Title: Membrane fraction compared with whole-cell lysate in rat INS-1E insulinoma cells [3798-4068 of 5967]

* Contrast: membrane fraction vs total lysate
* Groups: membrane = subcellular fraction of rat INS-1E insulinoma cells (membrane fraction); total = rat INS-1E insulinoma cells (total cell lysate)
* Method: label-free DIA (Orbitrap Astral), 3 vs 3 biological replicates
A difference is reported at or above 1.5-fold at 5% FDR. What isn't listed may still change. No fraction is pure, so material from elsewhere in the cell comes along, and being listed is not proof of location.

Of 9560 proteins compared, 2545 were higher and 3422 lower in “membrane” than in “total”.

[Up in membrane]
* Kansl1 [A0A8I6AJF7] | 1.7x, 3/3 agree
* Nol4l [A0ABK0LMK3] | 1.7x, 3/3 agree
* Trip12 [A0ABK0LF91] | 1.7x, 3/3 agree
* Abcg3l1 [Q4KM08] | 1.7x, 3/3 agree
* Ocln [Q6P6T5] | 1.7x, 3/3 agree
* Mgat2 [Q09326] | 1.7x, 3/3 agree
* Ergic1 [A0ABK0LBR7] | 1.7x, 3/3 agree
* Polb [P06766] | 1.7x, 3/3 agree
* Ccnk [A1L1L5] | 1.7x, 3/3 agree
* Cmss1 [Q5FVR6] | 1.7x, 3/3 agree
* Mfsd8 [A0A0G2JYD6] | 1.7x, 3/3 agree
* Yipf5 [Q7TPI8] | 1.7x, 3/3 agree
* Pon2 [Q6AXM8] | 1.7x, 3/3 agree
* Ing3 [Q498T3] | 1.7x, 3/3 agree
* Dach1 [F1M0Y6] | 1.7x, 3/3 agree
* Kat14 [D3ZSX8] | 1.7x, 3/3 agree
* Ttc21b [A0A8I6GBB8] | 1.7x, 3/3 agree
* Wac [A0ABZ3NNR9] | 1.7x, 3/3 agree
* U2af2 [F2Z3T9] | 1.7x, 3/3 agree
* Csgalnact2 [D4A5Z0] | 1.7x, 3/3 agree
* Tars2 [Q68FW7] | 1.7x, 3/3 agree
* Fras1 [A0A8I6AIZ0] | 1.7x, 3/3 agree
* Abcf2 [A0A096MIV5] | 1.7x, 3/3 agree
* Taf4 [A0A0G2K849] | 1.7x, 3/3 agree
* Lrig2 [D3ZQV2] | 1.7x, 3/3 agree
* Clasp2 [A0A8I5ZZH0] | 1.7x, 3/3 agree
* Prcc [A0ABK0L0D6] | 1.7x, 3/3 agree
* Snd1 [Q66X93] | 1.7x, 3/3 agree
* Pign [A0ABK0LII5] | 1.7x, 3/3 agree
* Mtres1 [M0R7R2] | 1.7x, 3/3 agree
* Chpf2 [D4ADR5] | 1.7x, 3/3 agree
* Tmcc3 [D3ZLE2] | 1.7x, 3/3 agree
* Rph3al [A0ABK0KZX0] | 1.7x, 3/3 agree
* Lipa [Q64194] | 1.7x, 3/3 agree
* Cers2 [G3V8V4] | 1.7x, 3/3 agree
* Qsox2 [D3ZP13] | 1.7x, 3/3 agree
* Timm17b [A0A8J8XD91] | 1.7x, 3/3 agree
* Syt3 [P40748] | 1.7x, 3/3 agree
* Hira [M0R4R2] | 1.7x, 3/3 agree
* Armcx3 [Q5XID7] | 1.7x, 3/3 agree
* Med27 [A0A8I6A9B1] | 1.7x, 3/3 agree
* Cracr2a [A0A8I5ZRP8] | 1.7x, 3/3 agree
* Atp6ap1 [A0A8I6ADV4] | 1.7x, 3/3 agree
* B3galnt1 [Q6AY39] | 1.7x, 3/3 agree
* Orc4 [A0A8I5Y5K9] | 1.7x, 3/3 agree
* Hid1 [D4A0C3] | 1.7x, 3/3 agree
* Lemd3 [A0A8I6GK62] | 1.7x, 3/3 agree
* Ptprs [Q64605] | 1.7x, 3/3 agree
* Mrpl13 [Q5XFW4] | 1.7x, 3/3 agree
* Manbal [A0A8I5ZL12] | 1.7x, 3/3 agree
* Khdrbs1 [Q91V33] | 1.7x, 3/3 agree
* Timp2 [P30121] | 1.7x, 3/3 agree
* Atp2c2 [Q8R4C1] | 1.7x, 3/3 agree
* Gnao1 [P59215] | 1.7x, 3/3 agree
* Opa3 [A0A8I6AQB7] | 1.7x, 3/3 agree
* Fam185a [A0A8I6A565] | 1.7x, 3/3 agree
* Mrpl54 [D3Z9K2] | 1.7x, 3/3 agree
* Tpst1 [Q3KR92] | 1.7x, 3/3 agree
* Pigs [Q5XI31] | 1.7x, 3/3 agree
* Tcerg1 [A0A0G2K504] | 1.7x, 3/3 agree
* Hmgcl [P97519] | 1.7x, 3/3 agree
* Npm3 [D3ZYK9] | 1.7x, 3/3 agree
* St3gal6 [Q569D2] | 1.7x, 3/3 agree
* Sgf29 [P0C606] | 1.7x, 3/3 agree
* Slc37a3 [A0A8I6GDC5] | 1.7x, 3/3 agree
* Fmo5 [Q8K4C0] | 1.7x, 3/3 agree
* Tmem17 [Q5HZE5] | 1.7x, 3/3 agree
* Fastkd3 [Q68FN9] | 1.7x, 3/3 agree
* Rnf145 [F7F591] | 1.7x, 3/3 agree
* Cacng4 [Q8VHW9] | 1.7x, 3/3 agree
* Mrpl24 [Q66H47] | 1.7x, 3/3 agree
* Daxx [A0A8I6GLP1] | 1.7x, 3/3 agree
* Gtf3c5 [A1L1K6] | 1.7x, 3/3 agree
* Fbn2 [F1M5Q4] | 1.7x, 3/3 agree
* Prss53 [A0ABK0LCP1] | 1.7x, 3/3 agree
* Chd8 [Q9JIX5] | 1.7x, 3/3 agree
* Mpc1 [A0A8I5ZR29] | 1.7x, 3/3 agree
* Pam16 [A0A8I5ZMD9] | 1.7x, 3/3 agree
* Rnf169 [A0ABK0M3L9] | 1.7x, 3/3 agree
* Slc35a5 [A0A8I6AIR5] | 1.7x, 3/3 agree
* Coq7 [Q63619] | 1.7x, 3/3 agree
* Bmpr1a [Q78EA7] | 1.7x, 3/3 agree
* Ints10 [A0ABK0LN25] | 1.7x, 3/3 agree
* Hnf4a [P22449] | 1.7x, 3/3 agree
* Fundc2 [D3ZAQ0] | 1.7x, 3/3 agree
* Trpa1 [Q6RI86] | 1.7x, 3/3 agree
* Osgepl1 [Q4V7F3] | 1.7x, 3/3 agree
* Mfsd9 [A0ABK0LLI0] | 1.7x, 3/3 agree
* Wdr76 [D3ZJT1] | 1.7x, 3/3 agree
* Atf1 [F7FD47] | 1.7x, 3/3 agree
* Gfm2 [Q5BJP6] | 1.7x, 3/3 agree
* Atp13a3 [A0A8I6ADK9] | 1.7x, 3/3 agree
* Frrs1l [D3ZE85] | 1.7x, 3/3 agree
* Mrps30 [A0A8I6AUY4] | 1.7x, 3/3 agree
* Ect2 [D3ZUD0] | 1.7x, 3/3 agree
* Metrnl [Q5RJL6] | 1.7x, 3/3 agree
* Tm7sf2 [A6HZC6] | 1.7x, 3/3 agree
* Syt4 [P50232] | 1.7x, 3/3 agree
* Phf13 [A0A8I5ZN36] | 1.7x, 3/3 agree
* Syt13 [A0A0G2JSJ4] | 1.7x, 3/3 agree
* Far2 [A0ABK0KY76] | 1.7x, 3/3 agree
* Homez [Q8K3E9] | 1.7x, 3/3 agree
* Tor1b [A6JU10] | 1.7x, 3/3 agree
* Pros1 [P53813] | 1.7x, 3/3 agree
* Txndc15 [Q5BJT4] | 1.7x, 3/3 agree
* Extl2 [F7F8T0] | 1.7x, 3/3 agree
* Mgat4b [B2GV39] | 1.7x, 3/3 agree
* Gosr1 [Q62931] | 1.7x, 3/3 agree
* Fam98b [D4AE02] | 1.7x, 3/3 agree
* Ormdl2 [D4A2I4] | 1.7x, 3/3 agree
* Dock8 [A0A8I6A829] | 1.7x, 3/3 agree
* Orc3 [Q4R180] | 1.7x, 3/3 agree
* Pomgnt2 [Q5NDF0] | 1.7x, 3/3 agree
* B4galt4 [Q66HH1] | 1.7x, 3/3 agree
* Tefm [Q4KM51] | 1.7x, 3/3 agree
* Bnip1 [Q8VHI8] | 1.7x, 3/3 agree
* Krba1 [A0ABK0L7E3] | 1.7x, 3/3 agree
* Slirp [D4A4W6] | 1.7x, 3/3 agree
* Atf2 [Q00969] | 1.7x, 3/3 agree
* Rpl37a [P61515] | 1.7x, 3/3 agree
* Slc25a13 [F1LZW6] | 1.7x, 3/3 agree
* Cyp2u1 [Q4V8D1] | 1.7x, 3/3 agree
* Mrpl21 [A0A8I5ZYV7] | 1.7x, 3/3 agree
* Dhx35 [A0A0G2JTM6] | 1.7x, 3/3 agree
* E4f1 [F1MAM9] | 1.7x, 3/3 agree
* Kat2a [D4ACX5] | 1.7x, 3/3 agree
* Pdss1 [M0R6Q9] | 1.7x, 3/3 agree
* Gnai3 [P08753] | 1.7x, 3/3 agree
* Cabin1 [O88480] | 1.7x, 3/3 agree
* Tigd2 [F1LVC4] | 1.7x, 3/3 agree
* Hgfac [F7ELL4] | 1.7x, 3/3 agree
* Pxylp1 [Q66H78] | 1.7x, 3/3 agree
* Znf143 [Q5XIU2] | 1.7x, 3/3 agree
* Gna12 [Q63210] | 1.7x, 3/3 agree
* Cenpc [E9PSW8] | 1.7x, 2/2 agree

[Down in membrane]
* Flnb [A0A0G2JXT8] | 3.4x, 3/3 agree
* Acd [Q4FZR5] | 3.4x, 3/3 agree
* Apba3 [O70248] | 3.4x, 3/3 agree
* Sik2 [E9PSK5] | 3.4x, 2/2 agree
* Srrm3 [D3ZQH1] | 3.4x, 3/3 agree
* Anapc11 [D3ZXH8] | 3.4x, 3/3 agree
* Sec23ip [G3V8Q8] | 3.4x, 3/3 agree
* Plekha1 [A0ABK0M4A9] | 3.4x, 3/3 agree
* Noc3l [A0A8I6AC09] | 3.4x, 3/3 agree
* Znhit2 [F7FG21] | 3.4x, 3/3 agree
* Son [F1MAQ7] | 3.4x, 3/3 agree
* Als2 [P0C5Y8] | 3.4x, 2/2 agree
* Cops8 [Q6P4Z9] | 3.4x, 3/3 agree
* Rab24 [A0A096MKB0] | 3.4x, 3/3 agree
* Strada [A0A8I6GKR2] | 3.4x, 3/3 agree
* Btaf1 [A0A8I5ZQD2] | 3.4x, 3/3 agree
* Ado [A0A8I5ZWY4] | 3.4x, 3/3 agree
* Tmod3 [A6I1D5] | 3.4x, 3/3 agree
* Skap2 [Q920G0] | 3.4x, 3/3 agree
* Ap3m2 [P53678] | 3.4x, 3/3 agree
* Ppl [D4A5T8] | 3.4x, 2/2 agree
* Synj1 [A0A8I6A4X9] | 3.4x, 3/3 agree
* Agfg1 [Q4KLH5] | 3.4x, 3/3 agree
* Fbxl18 [D3ZU50] | 3.4x, 3/3 agree
* Helb [D4AAN8] | 3.4x, 3/3 agree
* Ube2s [B5DFI8] | 3.4x, 3/3 agree
* Socs7 [A0A8I6GM80] | 3.4x, 3/3 agree
* Ndc80 [A0A0G2K254] | 3.4x, 3/3 agree
* Plekhd1 [B1WBU8] | 3.4x, 3/3 agree
* Mlx [A0A8I5ZVP0] | 3.4x, 3/3 agree
* Mapkapk5 [F1LN87] | 3.4x, 2/2 agree
* Mtor [P42346] | 3.4x, 3/3 agree
* Pcbp1 [A0A8I6AH91] | 3.3x, 3/3 agree
* Prkd3 [D4A229] | 3.3x, 3/3 agree
* Derpc [B2RYL1] | 3.3x, 3/3 agree
* Psmd8 [F1LMQ3] | 3.3x, 3/3 agree
* Tnip1 [D3ZHV1] | 3.3x, 3/3 agree
* Tsr3 [D4A6X9] | 3.3x, 2/2 agree
* Sbds [Q5RK30] | 3.3x, 3/3 agree
* Pja2 [Q63364] | 3.3x, 3/3 agree
* Pnpla2 [P0C548] | 3.3x, 2/2 agree
* AABR07028615.1 [A0A8I6B3B1] | 3.3x, 3/3 agree
* Tubb6 [A6IXU7] | 3.3x, 3/3 agree
* Kif7 [A0ABK0LG15] | 3.3x, 3/3 agree
* C9h2orf69 [G3V7A7] | 3.3x, 3/3 agree
* Kpna6 [A0A0G2JZS1] | 3.3x, 3/3 agree
* Efcab7 [A0A8I5Y0R4] | 3.3x, 3/3 agree
* Fhod3 [A0A1W2Q6D5] | 3.3x, 3/3 agree
* Cd2ap [F1LRS8] | 3.3x, 3/3 agree
* Nck2 [D4A3M8] | 3.3x, 3/3 agree
* Abi2 [A0A8I5ZKW2] | 3.3x, 3/3 agree
* Pi4kb [O08561] | 3.3x, 3/3 agree
* Reps1 [A0ABK0LDV5] | 3.3x, 3/3 agree
* Espn [Q63618] | 3.3x, 2/2 agree
* Rptor [D3ZDU2] | 3.3x, 3/3 agree
* Ksr1 [A0A8I6AAT0] | 3.3x, 3/3 agree
* Syap1 [F7F350] | 3.3x, 3/3 agree
* Prpf39 [D4A5S9] | 3.3x, 3/3 agree
* Gtpbp1 [D2XV59] | 3.3x, 3/3 agree
* Klhdc10 [A0ABK0LXK3] | 3.3x, 3/3 agree
* Rsrc1 [Q5PPJ2] | 3.3x, 3/3 agree
* Pcbd1 [P61459] | 3.3x, 3/3 agree
* Tubb2a [P85108] | 3.3x, 3/3 agree
* Parp8 [F1M9T2] | 3.3x, 3/3 agree
* Nfyc [Q62725] | 3.3x, 3/3 agree
* Wdr37 [A0A8I6AE33] | 3.3x, 3/3 agree
* Dop1b [A0A0G2JXD9] | 3.3x, 3/3 agree
* Dnajb5 [A0A0G2K9H9] | 3.3x, 3/3 agree
* Cert1 [D4ACN6] | 3.3x, 3/3 agree
* Mkln1 [Q99PV3] | 3.3x, 3/3 agree
* Dnajb1 [D3ZUU5] | 3.3x, 3/3 agree
* Sptbn4 [A0A0G2K677] | 3.3x, 3/3 agree
* Mad2l1bp [A6JIT6] | 3.2x, 3/3 agree
* Map7 [A0A8I6AJJ5] | 3.2x, 3/3 agree
* Ralbp1 [Q5FVT1] | 3.2x, 3/3 agree
* Qars1 [Q66H61] | 3.2x, 3/3 agree
* Msra [Q923M1] | 3.2x, 3/3 agree
* Ppih [A0A8I6A6F0] | 3.2x, 3/3 agree
* Pip5k1c [A0A8I6ARF9] | 3.2x, 3/3 agree
* Pnisr [F1MAQ8] | 3.2x, 3/3 agree
* Dffa [A0ABK0LL66] | 3.2x, 2/2 agree
* Tbc1d25 [A0A8I6ALA8] | 3.2x, 3/3 agree
* Plekha6 [A0A8I6AKY1] | 3.2x, 3/3 agree
* Dctn1 [A0A0G2K428] | 3.2x, 3/3 agree
* Ap3b2 [A0ABK0LB40] | 3.2x, 3/3 agree
* Shroom2 [A0ABK0LPP2] | 3.2x, 3/3 agree
* Zer1 [A0A8I6AWN9] | 3.2x, 3/3 agree
* Uros [Q5XIF2] | 3.2x, 2/2 agree
* Heatr6 [A1EC95] | 3.2x, 3/3 agree
* Prr5 [Q5FVG6] | 3.2x, 3/3 agree
* Ppp1r9a [A0ABK0LBG5] | 3.2x, 3/3 agree
* Hap1 [P54256] | 3.2x, 3/3 agree
* Rnf34 [Q6AYH3] | 3.2x, 3/3 agree
* Lats1 [F1M2K4] | 3.2x, 3/3 agree
* Psmd6 [A0ABK0M4M7] | 3.2x, 3/3 agree
* Dcaf6 [A0A8I5Y6I7] | 3.2x, 3/3 agree
* Rab31 [Q6GQP4] | 3.2x, 3/3 agree
* Trmt11 [Q7TNK6] | 3.2x, 3/3 agree
* Tle1 [A0A8I6A8I5] | 3.2x, 2/2 agree
* Arhgef7 [A0A8I6AP31] | 3.2x, 3/3 agree
* Tuba1c [A0A0H2UHM7] | 3.2x, 3/3 agree
* Jmjd6 [Q6AYK2] | 3.2x, 3/3 agree
* Phax [Q63068] | 3.2x, 3/3 agree
* Ap4e1 [A0ABK0M9P9] | 3.2x, 3/3 agree
* Paat [Q5XI46] | 3.2x, 3/3 agree
* Cacul1 [A0A0G2K1Y0] | 3.1x, 3/3 agree
* Actr3b [F1LY09] | 3.1x, 2/2 agree
* Dap [Q9QX67] | 3.1x, 3/3 agree
* Nup153 [G3V662] | 3.1x, 3/3 agree
* Lysmd1 [Q5HZA4] | 3.1x, 3/3 agree
* Riox1 [D3ZU57] | 3.1x, 3/3 agree
* Chtf8 [P0C6T1] | 3.1x, 3/3 agree
* Nsa2 [A6I520] | 3.1x, 3/3 agree
* Idi1 [A0A0H2UHN2] | 3.1x, 3/3 agree
* Akap8 [Q63014] | 3.1x, 3/3 agree
* Bloc1s6 [Q4V8A6] | 3.1x, 3/3 agree
* Cpne8 [B5DEX3] | 3.1x, 2/2 agree
* Mettl25b [Q6AYG0] | 3.1x, 2/2 agree
* Ifi35 [A0A8I6ACU1] | 3.1x, 3/3 agree
* Mapre3 [Q5XIT1] | 3.1x, 3/3 agree
* Srsf5 [Q09167] | 3.1x, 3/3 agree
* Fbxo6 [Q923V4] | 3.1x, 3/3 agree
* Rsph9 [A0A0G2KAI9] | 3.1x, 2/2 agree
* Mycbp [A0A8I5ZT87] | 3.1x, 3/3 agree
* Gbe1 [A0ABK0LHH2] | 3.1x, 3/3 agree
* Fhip2a [D4A3I5] | 3.1x, 3/3 agree
* Gmps [Q4V7C6] | 3.1x, 3/3 agree
* Utp14a [A0A8I5ZJ69] | 3.1x, 3/3 agree
* Cfap410 [Q5RKG5] | 3.1x, 3/3 agree
* Fam43a [Q4KLG0] | 3.1x, 3/3 agree
* Elp3 [D4ACM1] | 3.1x, 3/3 agree
* Nacc1 [O35260] | 3.1x, 3/3 agree
* Hnrnpm [Q62826] | 3.1x, 3/3 agree
* Myo10 [D3ZJP6] | 3.1x, 3/3 agree
* Ciao2a [A6J5H6] | 3.1x, 3/3 agree
* Srsf3 [A0A8I6A2P1] | 3.1x, 3/3 agree